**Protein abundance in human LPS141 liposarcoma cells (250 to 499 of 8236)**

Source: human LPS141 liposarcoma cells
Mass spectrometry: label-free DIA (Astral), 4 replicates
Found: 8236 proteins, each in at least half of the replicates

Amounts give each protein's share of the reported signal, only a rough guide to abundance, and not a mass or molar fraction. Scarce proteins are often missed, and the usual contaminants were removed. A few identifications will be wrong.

Gene	Abundance (ppm)
RPS10	750
SNRPD2	750
RCC2	750
RAC1/RAC3/RAC2	740
NACA	730
IMPDH2	730
EIF3I	730
PSMB5	730
HSPB1	730
HSPA4	720
TALDO1	720
BLVRB	720
PLIN3	710
UBE2D3/UBE2D2	710
NUDC	700
HNRNPAB	700
PPP2R1A	700
PABPC1/PABPC3	690
ILF3	690
XRCC5	680
CCT7	680
PCBP1	680
PDIA6	680
TMEM109	680
WARS1	680
FUS	670
PFKP	670
STMN1	670
PABPC1L/PABPC1/PABPC5	670
PRKCSH	660
PIP4K2C	660
VDAC2	660
RPL32	660
IPO5	660
CROCC	660
G3BP1	660
SRSF7	650
TRIM28	650
PGD	640
LMNB2	640
SLC3A2	640
STMN2	640
PSMC1	640
MCM4	640
PSMA5	640
ST13P4/ST13P5/ST13	640
SEC61B	640
TCP1	640
PSMA1	630
CAPZA1	620
TUFM	620
ITGB1	620
P3H2	620
CBX3	610
ELAVL1	610
HNRNPDL	610
PAICS	610
GANAB	610
ANP32A	610
H3-4/H3-3A/H3C1/…	610
PRDX6	600
RAB7A	600
CKAP4	600
PSMB7	600
GOT2	600
FSCN1	600
ILF2	600
GPI	590
RTN3	590
HNRNPC	590
NNMT	590
SLC25A5	590
SEC61A1/SEC61A2	590
MYL12B/MYL12A	590
COX4I1	590
MYDGF	580
RBBP7/RBBP4	580
SARS1	580
WDR1	580
PEBP1	580
RPS24	580
DDX21	580
SRSF1	580
STIP1	570
MAT2A	570
UBE2N/UBE2NL	570
SRP14	570
PCBP2	570
CORO1C	570
KHDRBS1	570
EIF4A3	560
FEN1	560
TRA2B	560
RAB10	560
PRPF19	550
DUT	550
RAB11B/RAB11A	550
PGAM1	550
CTSB	540
RPL27A	540
PRDX3	540
PSMA2	540
TUBB6	540
FBL	530
LAMP1	530
EIF3G	530
RAP1A/RAP1B/RAP1BL	530
GSPT1/GSPT2	530
PRDX2	530
EIF3D	530
PSMB1	530
B2M	520
ZEB1	520
BCAP31	520
LASP1	520
NOLC1	520
EIF2S1	520
PARP1	520
USF3	520
SUB1	520
HNRNPH1	510
PSMB2	510
CSRP1	510
HNRNPA0	510
DYNC1H1	500
SOD1	500
SEPTIN2	500
PSMA3	500
SRSF3	500
PDLIM5	500
ANP32B	480
RPL37	480
BTF3	480
TIMM50	480
H3-3A	480
NAP1L4	480
USP5	480
EDF1	470
TFG	470
ABCB6	470
RAB1A	470
CAND1	470
PRKDC	470
PSMD11	460
RUVBL1	460
PRKACB/PRKACA	460
HNRNPR	460
PPIAL4G/PPIAL4H/PPIAL4A/…	460
RAB21	460
ATP1A1	450
HNRNPH3	450
VAPA	450
PSMA6	450
PSMD1	450
EIF4G1	450
CDK1	450
TAF15	440
PLS3	440
STRAP	440
ACTR2	440
RPS27L	440
FKBP1A	440
FUBP1	440
TUBB8/TUBB8B/TUBB4A/…	440
KARS1	440
HMGN1	440
PPP2CA/PPP2CB	440
RPN2	430
TXNDC5	430
SEC22B	430
UBA1	430
CAPRIN1	430
CALU	430
SEPTIN7	430
PSMC4	430
SUPT16H	420
PSMC5	420
RPL10	420
PSMB3	420
SRP9	420
HSPH1	420
CAV1	420
PSMB6	420
SYNCRIP	420
PSAT1	410
DNAJA1	410
CDC42	410
KPNA2	410
AHCYL1/AHCYL2	410
ABCE1	410
PSMA4	400
MTHFD1	400
H1-0	400
NEDD8	400
TSFM	400
GOT1	400
TXNRD1	400
SUMO1P1/SUMO1	400
BZW1	400
ARHGDIB	400
HSPA1L/HSPA1A/HSPA1B	400
DPYSL2	400
DHX15	400
AKR1A1	390
MAGED2	390
KHSRP	390
TUT4	390
SNRPA	390
PFDN2	390
DDX39A	390
BSG	390
DDX3X/DDX3Y	390
SQSTM1	390
CACYBP	390
ARPC2	380
HNRNPF	380
CCDC124	380
SSB	380
RARS1	380
ARPC4	380
PFN2	380
EIF3E	380
ST13P5/ST13	380
U2AF1	380
PSMC6	380
FDPS	380
ATIC	370
TLN1	370
YWHAH	370
APEX1	370
ARPC5	370
MT-CO2	370
RPL38	370
SND1	370
UGP2	370
DDOST	360
DBN1	360
CNN2	360
GFPT1	360
SNX3	360
EIF3F	360
EIF2S2	360
POLD1	360
EIF3J	360
PITPNB	360
ACLY	360
MCM3	360
FKBP2	360
U2AF2	350
GART	350